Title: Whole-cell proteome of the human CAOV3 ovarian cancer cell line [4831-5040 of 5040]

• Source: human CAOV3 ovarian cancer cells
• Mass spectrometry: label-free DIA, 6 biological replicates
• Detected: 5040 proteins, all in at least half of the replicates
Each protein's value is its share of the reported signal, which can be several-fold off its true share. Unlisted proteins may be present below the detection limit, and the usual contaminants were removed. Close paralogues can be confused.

rank,symbol,protein,amount (ppm),found_in
4831,OGFOD3,2-oxoglutarate and iron-dependent oxygenase domain-containing protein 3,4.1,3/6
4832,CDC20,Cell division cycle protein 20 homolog,4.1,5/6
4833,RRP7A,Ribosomal RNA-processing protein 7 homolog A,4.1,6/6
4834,DAGLB,Diacylglycerol lipase-beta,4,4/6
4835,SMAD3,Mothers against decapentaplegic homolog 3,4,4/6
4836,CIB1,Calcium and integrin-binding protein 1,4,4/6
4837,CBX4,E3 SUMO-protein ligase CBX4,4,3/6
4838,ACTR5,Actin-related protein 5,4,5/6
4839,C19orf47,Uncharacterized protein C19orf47,4,4/6
4840,PPP1R11,E3 ubiquitin-protein ligase PPP1R11,4,6/6
4841,ADARB1,Double-stranded RNA-specific editase 1,4,3/6
4842,TTI2,TELO2-interacting protein 2,4,4/6
4843,TMEM120A,Transmembrane protein 120A,3.9,5/6
4844,PRAME,Melanoma antigen preferentially expressed in tumors,3.9,4/6
4845,TMEM175,Endosomal/lysosomal proton channel TMEM175,3.9,6/6
4846,CXCR4,C-X-C chemokine receptor type 4,3.9,6/6
4847,CEBPB,CCAAT/enhancer-binding protein beta,3.9,4/6
4848,COG6,Conserved oligomeric Golgi complex subunit 6,3.9,4/6
4849,TCF20,Transcription factor 20,3.9,5/6
4850,RNF7,RING-box protein 2,3.9,6/6
4851,TRIM24,Transcription intermediary factor 1-alpha,3.9,3/6
4852,THOC7,THO complex subunit 7,3.9,4/6
4853,OSBPL1A,Oxysterol-binding protein-related protein 1,3.9,3/6
4854,RSRC2,Arginine/serine-rich coiled-coil protein 2,3.8,4/6
4855,TNS4,Tensin-4,3.8,6/6
4856,TXNL4A,Thioredoxin-like protein 4A,3.8,4/6
4857,AKAP9,A-kinase anchor protein 9,3.8,4/6
4858,ZMYM4,Zinc finger MYM-type protein 4,3.8,4/6
4859,SAMD1,Sterile alpha motif domain-containing protein 1,3.8,4/6
4860,RFX5,DNA-binding protein RFX5,3.8,3/6
4861,MTARC1,Mitochondrial amidoxime-reducing component 1,3.8,6/6
4862,TPCN1,Two pore channel protein 1,3.8,6/6
4863,BCL10,B-cell lymphoma/leukemia 10,3.8,4/6
4864,CDH6,Cadherin-6,3.8,3/6
4865,TMA16,Translation machinery-associated protein 16,3.7,3/6
4866,MED27,Mediator of RNA polymerase II transcription subunit 27,3.7,4/6
4867,PIP4K2B,Phosphatidylinositol 5-phosphate 4-kinase type-2 beta,3.7,6/6
4868,HDAC8,Histone deacetylase 8,3.7,4/6
4869,PPP1R12C,Protein phosphatase 1 regulatory subunit 12C,3.7,6/6
4870,TTC28,Tetratricopeptide repeat protein 28,3.7,5/6
4871,CCDC59,Thyroid transcription factor 1-associated protein 26,3.7,5/6
4872,FOCAD,Focadhesin,3.7,5/6
4873,MORC3,MORC family CW-type zinc finger protein 3,3.7,5/6
4874,EYA3,Protein phosphatase EYA3,3.7,6/6
4875,ATRN,Attractin,3.7,6/6
4876,MFSD3,Major facilitator superfamily domain-containing protein 3,3.7,4/6
4877,MAGED1,Melanoma-associated antigen D1,3.7,4/6
4878,CPA4,Carboxypeptidase A4,3.6,3/6
4879,CDC42BPG,Serine/threonine-protein kinase MRCK gamma,3.6,5/6
4880,ZNG1B/ZNG1A,Zinc-regulated GTPase metalloprotein activator 1B,3.6,3/6
4881,GON7,EKC/KEOPS complex subunit GON7,3.6,4/6
4882,LRRC8D,Volume-regulated anion channel subunit LRRC8D,3.6,3/6
4883,TRMT61B,"tRNA (adenine(58)-N(1))-methyltransferase, mitochondrial",3.6,6/6
4884,MT2A,Metallothionein-2,3.5,5/6
4885,NUCKS1,Nuclear ubiquitous casein and cyclin-dependent kinase substrate 1,3.5,4/6
4886,DNAJC21,DnaJ homolog subfamily C member 21,3.5,3/6
4887,LPCAT4,Lysophospholipid acyltransferase LPCAT4,3.5,5/6
4888,USP16,Ubiquitin carboxyl-terminal hydrolase 16,3.5,3/6
4889,FHIP2A,FHF complex subunit HOOK interacting protein 2A,3.5,4/6
4890,BLOC1S3,Biogenesis of lysosome-related organelles complex 1 subunit 3,3.5,4/6
4891,PHC3,Polyhomeotic-like protein 3,3.4,4/6
4892,MMADHC,Cobalamin trafficking protein CblD,3.4,3/6
4893,PRKD2,Serine/threonine-protein kinase D2,3.4,4/6
4894,KIF13A,Kinesin-like protein KIF13A,3.4,6/6
4895,ZNF787,Zinc finger protein 787,3.4,4/6
4896,MTSS2,Protein MTSS 2,3.4,4/6
4897,NUF2,Kinetochore protein Nuf2,3.4,3/6
4898,NFXL1,NF-X1-type zinc finger protein NFXL1,3.4,6/6
4899,C5orf24,UPF0461 protein C5orf24,3.4,4/6
4900,TAF6,Transcription initiation factor TFIID subunit 6,3.3,4/6
4901,MIOS,GATOR2 complex protein MIOS,3.3,5/6
4902,MTFR1,Mitochondrial fission regulator 1,3.3,3/6
4903,CLGN,Calmegin,3.2,5/6
4904,SLC29A2,Equilibrative nucleoside transporter 2,3.2,5/6
4905,NAF1,H/ACA ribonucleoprotein complex non-core subunit NAF1,3.2,5/6
4906,CTU2,Cytoplasmic tRNA 2-thiolation protein 2,3.2,4/6
4907,SAMD4B,Protein Smaug homolog 2,3.2,3/6
4908,REPIN1,DNA-binding protein REPIN1,3.2,6/6
4909,PLK1,Serine/threonine-protein kinase PLK1,3.2,4/6
4910,KDELR1,ER lumen protein-retaining receptor 1,3.2,4/6
4911,RGS10,Regulator of G-protein signaling 10,3.2,5/6
4912,MARK3,MAP/microtubule affinity-regulating kinase 3,3.2,5/6
4913,TLN2,Talin-2,3.2,3/6
4914,FIBP,Acidic fibroblast growth factor intracellular-binding protein,3.2,3/6
4915,CLIP2,CAP-Gly domain-containing linker protein 2,3.2,4/6
4916,MGME1,Mitochondrial genome maintenance exonuclease 1,3.1,3/6
4917,ABCD1,ATP-binding cassette sub-family D member 1,3.1,6/6
4918,UBR2,E3 ubiquitin-protein ligase UBR2,3.1,4/6
4919,MED12,Mediator of RNA polymerase II transcription subunit 12,3.1,3/6
4920,TSC22D1,TSC22 domain family protein 1,3.1,3/6
4921,DDX60,Probable ATP-dependent RNA helicase DDX60,3.1,4/6
4922,OGDHL,"2-oxoglutarate dehydrogenase-like, mitochondrial",3.1,3/6
4923,RALGPS2,Ras-specific guanine nucleotide-releasing factor RalGPS2,3.1,3/6
4924,POU2F1,"POU domain, class 2, transcription factor 1",3.1,3/6
4925,PTDSS2,Phosphatidylserine synthase 2,3.1,3/6
4926,PIK3CB,"Phosphatidylinositol 4,5-bisphosphate 3-kinase catalytic subunit beta isoform",3.1,5/6
4927,PFKFB3,"6-phosphofructo-2-kinase/fructose-2,6-bisphosphatase 3",3,5/6
4928,AGA,N(4)-(beta-N-acetylglucosaminyl)-L-asparaginase,3,3/6
4929,PKP4,Plakophilin-4,3,4/6
4930,FAAH,Fatty-acid amide hydrolase 1,3,3/6
4931,USP34,Ubiquitin carboxyl-terminal hydrolase 34,3,3/6
4932,ASDURF,ASNSD1 upstream open reading frame protein,3,3/6
4933,AURKB,Aurora kinase B,3,5/6
4934,ESF1,ESF1 homolog,3,4/6
4935,POMGNT1,"Protein O-linked-mannose beta-1,2-N-acetylglucosaminyltransferase 1",3,4/6
4936,SAP30,Histone deacetylase complex subunit SAP30,2.9,3/6
4937,SHROOM3,Protein Shroom3,2.9,3/6
4938,ARSB,Arylsulfatase B,2.9,4/6
4939,TFPI2,Tissue factor pathway inhibitor 2,2.9,5/6
4940,PRR11,Proline-rich protein 11,2.9,5/6
4941,LENG1,Leukocyte receptor cluster member 1,2.9,3/6
4942,SERF2,Small EDRK-rich factor 2,2.9,5/6
4943,INTS4,Integrator complex subunit 4,2.9,4/6
4944,SUSD2,Sushi domain-containing protein 2,2.9,3/6
4945,RRP36,Ribosomal RNA processing protein 36 homolog,2.9,5/6
4946,KCMF1,E3 ubiquitin-protein ligase KCMF1,2.9,5/6
4947,GPAT3,Glycerol-3-phosphate acyltransferase 3,2.8,4/6
4948,CADM4,Cell adhesion molecule 4,2.8,4/6
4949,HDAC6,Protein deacetylase HDAC6,2.8,3/6
4950,RELCH,RAB11-binding protein RELCH,2.8,3/6
4951,PALM,Paralemmin-1,2.8,5/6
4952,PSMG4,Proteasome assembly chaperone 4,2.7,4/6
4953,WDR62,WD repeat-containing protein 62,2.7,5/6
4954,PNPLA4,Patatin-like phospholipase domain-containing protein 4,2.7,4/6
4955,CNST,Consortin,2.7,3/6
4956,ERBB2,Receptor tyrosine-protein kinase erbB-2,2.7,3/6
4957,DUS3L,tRNA-dihydrouridine(47) synthase [NAD(P)(+)]-like,2.6,3/6
4958,AJUBA,LIM domain-containing protein ajuba,2.6,3/6
4959,PIAS1,E3 SUMO-protein ligase PIAS1,2.6,4/6
4960,CXorf38,Uncharacterized protein CXorf38,2.5,3/6
4961,SIRT1,NAD-dependent protein deacetylase sirtuin-1,2.5,3/6
4962,TTC27,Tetratricopeptide repeat protein 27,2.5,3/6
4963,SPRY4,Protein sprouty homolog 4,2.4,3/6
4964,ZNF830,Zinc finger protein 830,2.4,4/6
4965,NEDD4,E3 ubiquitin-protein ligase NEDD4,2.4,4/6
4966,CEP41,Centrosomal protein of 41 kDa,2.4,4/6
4967,HEATR6,HEAT repeat-containing protein 6,2.4,4/6
4968,TERF2,Telomeric repeat-binding factor 2,2.4,3/6
4969,NUBPL,Iron-sulfur cluster transfer protein NUBPL,2.4,5/6
4970,MBD1,Methyl-CpG-binding domain protein 1,2.4,3/6
4971,TONSL,Tonsoku-like protein,2.4,5/6
4972,TDP1,Tyrosyl-DNA phosphodiesterase 1,2.4,3/6
4973,CLEC3B,Tetranectin,2.4,3/6
4974,TRAPPC12,Trafficking protein particle complex subunit 12,2.4,3/6
4975,STEEP1,STING ER exit protein,2.4,3/6
4976,MOSPD2,Motile sperm domain-containing protein 2,2.3,3/6
4977,EFNB1,Ephrin-B1,2.3,3/6
4978,C2orf69,Mitochondrial protein C2orf69,2.3,4/6
4979,GALNT1,Polypeptide N-acetylgalactosaminyltransferase 1,2.2,4/6
4980,MRFAP1,MORF4 family-associated protein 1,2.2,3/6
4981,GTPBP3,"5-taurinomethyluridine-[tRNA] synthase subunit GTPB3, mitochondrial",2.2,5/6
4982,DHX40,Probable ATP-dependent RNA helicase DHX40,2.2,3/6
4983,STAT5B,Signal transducer and activator of transcription 5B,2.2,3/6
4984,INTS2,Integrator complex subunit 2,2.2,4/6
4985,ARHGEF40,Rho guanine nucleotide exchange factor 40,2.2,3/6
4986,IPO13,Importin-13,2.2,5/6
4987,UBE2E2,Ubiquitin-conjugating enzyme E2 E2,2.2,3/6
4988,FPGT,Fucose-1-phosphate guanylyltransferase,2.1,3/6
4989,PPP1R21,Protein phosphatase 1 regulatory subunit 21,2.1,5/6
4990,ERCC5,DNA excision repair protein ERCC-5,2.1,5/6
4991,CEP43,Centrosomal protein 43,2.1,3/6
4992,TSPAN14,Tetraspanin-14,2.1,4/6
4993,RASSF7,Ras association domain-containing protein 7,2.1,5/6
4994,AFG2B,ATPase family gene 2 protein homolog B,2.1,3/6
4995,SLC8A1,Sodium/calcium exchanger 1,2.1,3/6
4996,SUN2,SUN domain-containing protein 2,2.1,3/6
4997,TRAM2,Translocating chain-associated membrane protein 2,2,3/6
4998,NKAPL,NKAP-like protein,2,3/6
4999,DCAF5,DDB1- and CUL4-associated factor 5,2,5/6
5000,UCKL1,Uridine-cytidine kinase-like 1,2,4/6
5001,UBIAD1,UbiA prenyltransferase domain-containing protein 1,2,3/6
5002,TMEM161A,Transmembrane protein 161A,1.9,3/6
5003,RAP2C,Ras-related protein Rap-2c,1.9,3/6
5004,ACBD6,Acyl-CoA-binding domain-containing protein 6,1.9,3/6
5005,IKBKB,Inhibitor of nuclear factor kappa-B kinase subunit beta,1.8,3/6
5006,NDE1,Nuclear distribution protein nudE homolog 1,1.8,4/6
5007,B3GLCT,"Beta-1,3-glucosyltransferase",1.7,3/6
5008,MARS2,"Methionine--tRNA ligase, mitochondrial",1.7,4/6
5009,CAV2,Caveolin-2,1.7,4/6
5010,CCNL1,Cyclin-L1,1.7,3/6
5011,SPIRE1,Protein spire homolog 1,1.6,4/6
5012,CDR2L,Cerebellar degeneration-related protein 2-like,1.6,4/6
5013,POM121,Nuclear envelope pore membrane protein POM 121,1.6,4/6
5014,TGFBI,Transforming growth factor-beta-induced protein ig-h3,1.5,3/6
5015,RAP1GAP,Rap1 GTPase-activating protein 1,1.5,3/6
5016,DCP1A,mRNA-decapping enzyme 1A,1.5,3/6
5017,MT-ND4,NADH-ubiquinone oxidoreductase chain 4,1.5,3/6
5018,HIRIP3,HIRA-interacting protein 3,1.5,3/6
5019,NCOA7,Nuclear receptor coactivator 7,1.5,3/6
5020,ANO6,Anoctamin-6,1.4,4/6
5021,TWNK,Twinkle mtDNA helicase,1.4,3/6
5022,ANAPC5,Anaphase-promoting complex subunit 5,1.3,3/6
5023,WWC1,Protein KIBRA,1.3,3/6
5024,ITGB3,Integrin beta-3,1.3,3/6
5025,ZBTB21,Zinc finger and BTB domain-containing protein 21,1.2,3/6
5026,SULT1A3/SULT1A4,Sulfotransferase 1A3,1.2,3/6
5027,CHAF1A,Chromatin assembly factor 1 subunit A,1.2,3/6
5028,HELZ,Probable helicase with zinc finger domain,1.2,3/6
5029,RIOK2,Serine/threonine-protein kinase RIO2,1.2,4/6
5030,ATF7IP,Activating transcription factor 7-interacting protein 1,1.2,3/6
5031,ADGRE5,Adhesion G protein-coupled receptor E5,1.2,3/6
5032,EDEM3,ER degradation-enhancing alpha-mannosidase-like protein 3,1.2,3/6
5033,BLTP3A,Bridge-like lipid transfer protein family member 3A,1.1,3/6
5034,MPLKIP,M-phase-specific PLK1-interacting protein,1.1,4/6
5035,PINX1,PIN2/TERF1-interacting telomerase inhibitor 1,1.1,3/6
5036,BUB1B,Mitotic checkpoint serine/threonine-protein kinase BUB1 beta,1,4/6
5037,PRPF39,Pre-mRNA-processing factor 39,0.99,4/6
5038,TAOK1,Serine/threonine-protein kinase TAO1,0.97,3/6
5039,INTS5,Integrator complex subunit 5,0.94,3/6
5040,SPAST,Spastin,0.79,3/6